Cullin 3 (CUL3), Bos taurus

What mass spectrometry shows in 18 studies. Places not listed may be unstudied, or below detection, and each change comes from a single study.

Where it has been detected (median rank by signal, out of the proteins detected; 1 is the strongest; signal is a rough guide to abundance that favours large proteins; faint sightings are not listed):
  oocytes; no. 120 of 840 (1 study)
  8-12 cell embryo; no. 180 of 1600 (1 study)
  4-6 cell embryo; no. 220 of 1600 (1 study)
  embryo; no. 230 of 1700 (1 study)
  arcuate nucleus; no. 580 of 4300 (1 study)
  blastocyst; no. 630 of 2200 (2 studies, 560 to 710)
  kidney; no. 1000 of 5200 (1 study)
  submandibular gland; no. 810 of 3100 (1 study)
  sperm; no. 710 of 1700 (3 studies, 560 to 960)
  testis; no. 1700 of 4400 (1 study)
  anterior pituitary; no. 1600 of 3800 (1 study)
  granulosa cells; no. 1800 of 4100 (1 study)
  rumen epithelium; no. 1700 of 3000 (1 study)
  MDBK cells; no. 1800 of 3100 (1 study)
  MDBK cells (Bos taurus with Caprine alphaherpesvirus 1); no. 1900 of 3100 (1 study)
  myoblasts; no. 3000 of 4800 (1 study)

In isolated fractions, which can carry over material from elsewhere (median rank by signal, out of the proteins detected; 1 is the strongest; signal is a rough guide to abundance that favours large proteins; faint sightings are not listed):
  uterine fluid, extracellular vesicles; no. 78 of 2100 (1 study)
  lens cortex, insoluble fraction; no. 250 of 1200 (1 study)
  seminal plasma, extracellular vesicles; no. 340 of 1800 (1 study)

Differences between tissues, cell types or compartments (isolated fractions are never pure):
  insoluble fraction of lens cortex fiber cells from bovine lenses; outer cortex region 1 vs outer cortex region 2: 1.9× lower (n=4)